# Neurospora crassa S-(Hydroxymethyl)glutathione dehydrogenase (NCU11395) [A7UXA0]

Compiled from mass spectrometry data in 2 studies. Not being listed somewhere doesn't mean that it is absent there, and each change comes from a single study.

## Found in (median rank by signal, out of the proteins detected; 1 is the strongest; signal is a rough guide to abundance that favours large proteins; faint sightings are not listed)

- conidia — no. 200 of 3600 (1 study)
- mycelium — no. 910 of 3600 (1 study)
- cultured cells — no. 1400 of 3600 (1 study)